## Homo sapiens MYO15B – Unconventional myosin-XVB

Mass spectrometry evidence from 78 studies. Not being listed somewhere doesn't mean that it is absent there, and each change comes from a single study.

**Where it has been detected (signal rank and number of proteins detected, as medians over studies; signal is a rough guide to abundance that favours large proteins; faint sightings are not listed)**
SW1463 cells: #330 of 8600 (1 study)
kidney tubules: #270 of 5000 (1 study)
3D intestinal model: #200 of 1100 (1 study)
3D intestinal model (Homo sapiens with Entamoeba histolytica): #290 of 1200 (1 study)
intestinal organoid monolayers (Homo sapiens with microbial community): #660 of 6300 (1 study)
small intestine epithelium: #340 of 890 (1 study)
HCCLM3 cells: #890 of 5800 (1 study)
jejunal enterocytes: #1200 of 6200 (1 study)
jejunal mucosa: #1200 of 6400 (1 study)
intestinal epithelial cell monolayers: #1200 of 5500 (1 study)
drain fluid: #740 of 1500 (1 study)
intestine: #970 of 2400 (2 studies, 950 to 980)
A549-hACE2 cells (Homo sapiens with Severe acute respiratory syndrome coronavirus 2): #1700 of 6700 (1 study)
A549-hACE2 cells: #1700 of 6700 (1 study)
ileum: #1300 of 3500 (1 study)
heart: #1400 of 4400 (1 study)
AsPC-1 cells: #1800 of 6700 (1 study)
LS1034 cells: #2000 of 7900 (1 study)
A549 cells (Homo sapiens with Severe acute respiratory syndrome coronavirus 2): #1600 of 4500 (3 studies, 1200 to 1700)
kidney tubulointerstitium: #1900 of 6800 (1 study)
hCMEC/D3 cells: #1400 of 3200 (1 study)
Caco-2 cells: #1900 of 6000 (2 studies, 830 to 3100)
A549-ACE2 cells (Homo sapiens with Severe acute respiratory syndrome coronavirus 2): #1900 of 5500 (2 studies, 1400 to 2400)
NUGC-4 cells: #1200 of 2300 (1 study)
NUGC cells: #1300 of 2200 (1 study)
A549 cells (Homo sapiens with Simian adenovirus Y25 with Severe acute respiratory syndrome coronavirus 2): #2300 of 6400 (1 study)
LM3 cells: #2100 of 5300 (1 study)
A549 cells: #2300 of 6300 (20 studies, middle half 1600 to 2700)
esophagus: #1800 of 3400 (1 study)
SW480 and SW620 cells: #1900 of 3700 (1 study)
colorectal cancer organoids: #2400 of 6200 (1 study)
kidney cortex: #2500 of 6200 (1 study)
A549 cells (Homo sapiens with Influenza B virus): #2300 of 5300 (1 study)
A549-ACE2 cells: #2600 of 6000 (2 studies, 1400 to 3800)
1321N1 cells: #3600 of 11000 (1 study)
enteroids: #2800 of 6300 (1 study)
A549 cells (Homo sapiens with Influenza A virus): #3400 of 8600 (3 studies, 2000 to 4000)
A549-ACE2 cells (Homo sapiens with Severe acute respiratory syndrome-related coronavirus): #2500 of 4800 (1 study)
transplanted colon organoids: #3100 of 6700 (1 study)
colon goblet cells: #3200 of 6800 (1 study)
A549 cells (Homo sapiens with Human adenovirus C serotype 5): #3000 of 5600 (1 study)
kidney: #2900 of 5200 (2 studies, 2600 to 3200)
patient-derived tumoroids: #3400 of 6600 (1 study)
Panc 10.05 cells: #3200 of 5500 (1 study)
HepAD38 cells: #2900 of 4400 (1 study)
22Rv1 cells: #3100 of 5100 (1 study)
gastric cancer cell lines: #3900 of 7500 (1 study)
choroid plexus organoids: #3600 of 6300 (1 study)
jejunal enteroids: #3800 of 6700 (1 study)
SW620 cells: #3900 of 6800 (3 studies, 2200 to 4100)
colon organoids: #4700 of 7500 (1 study)
H441 cells: #4700 of 7600 (1 study)
GP2d cells: #4300 of 6200 (1 study)
SK-MEL-28 cells: #5800 of 11000 (1 study)
liver metastasis: #4700 of 7000 (1 study)
SW480 cells: #5400 of 7900 (1 study)
iPSC-derived dopaminergic neurons: #5700 of 8800 (1 study)
colorectal tumor: #6300 of 10000 (1 study)
LS180 cells: #7200 of 11000 (1 study)

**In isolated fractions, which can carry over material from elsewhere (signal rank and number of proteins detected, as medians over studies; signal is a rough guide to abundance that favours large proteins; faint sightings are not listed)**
amniotic fluid, extracellular vesicles: #640 of 4100 (2 studies, 270 to 1000)

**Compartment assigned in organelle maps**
cytosol: NCI-H727 cells

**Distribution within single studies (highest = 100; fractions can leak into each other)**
large intestine cancer cell lines 100, liver cancer cell lines 50, breast cancer cell lines 31
Caco-2 cells membranes 100
AsPC-1 cells 100, Panc 10.05 cells 31, PANC-1 cells 9
fractions of DiFi cells: extracellular vesicles 100

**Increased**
differentiated cells vs stem cells, in differentiated epithelial cells of human colon organoids grown in vitro vs stem cells of human colon organoids grown in vitro: 2.4-fold (n=3)
goblet cells vs stem cells, in goblet cells of human colon organoids grown in vitro vs stem cells of human colon organoids grown in vitro: 1.7-fold (n=3)
basal-out suspension culture vs Matrigel culture, both in differentiation medium for 6 days, in human jejunal enteroids derived from adult stem cells: 10-fold (n=4)
apical-out suspension culture vs Matrigel culture, both in differentiation medium for 6 days, in human jejunal enteroids derived from adult stem cells: 18-fold (n=4)
SW620 vs SW480 cells, in human SW620 colorectal adenocarcinoma cells vs human SW480 colorectal adenocarcinoma cells: 2.6-fold (n=3)

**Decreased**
tubercidin vs DMSO, SARS-CoV-2 infected, in human A549-ACE2 cells: 1.5-fold (n=4)
term vs second trimester gestation, in extracellular vesicles isolated from human amniotic fluid: 5.4-fold (n=6)
ulcer edge vs paired non-involved tissue, in ileal biopsies from patients with Crohn's disease: 1.5-fold (n=8)
ischemia-reperfusion stage 2 vs normal tissue, in human intestine tissue: 2.7-fold (n=3)
JNJ-64619178 plus indisulam (96 h) vs DMSO, in human PSN1 pancreatic cancer cells: 1.8-fold (n=8)
Pladienolide B (1.5 nM, 48 h) vs untreated, in human SW620 colorectal adenocarcinoma cells: 1.6-fold (n=3)

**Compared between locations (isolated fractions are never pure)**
late vs early endosomes, infected without amphotericin B, in Homo sapiens A549 cells: 1.7-fold lower (n=3)
heavy EVs vs small EVs, in conditioned medium of human DiFi colorectal cancer cells grown in a 3D hollow-fiber bioreactor: quantified only in Small EVs (n=4)
non-vesicular fraction vs small EVs, in conditioned medium of human DiFi colorectal cancer cells grown in a 3D hollow-fiber bioreactor: quantified only in Small EVs (n=4)

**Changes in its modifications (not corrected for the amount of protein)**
S1502 phosphorylation (Q96JP2): HBSS starvation (1 h) vs fed DMEM, in human A549 cells: 3.4-fold higher (n=6)
S1980 phosphorylation (Q96JP2): MRTX1257 (72 h) vs DMSO, in human SW837 colorectal cancer cells: 1.4-fold higher (n=4)
S2084 phosphorylation (Q96JP2): MRTX1257 (72 h) vs DMSO, in human SW837 colorectal cancer cells: 1.8-fold higher (n=4)
T1993 phosphorylation (Q96JP2): LB-100 (4 µM, 12 h) vs untreated, in human SW-480 colorectal adenocarcinoma cells: 2.2-fold higher (n=4)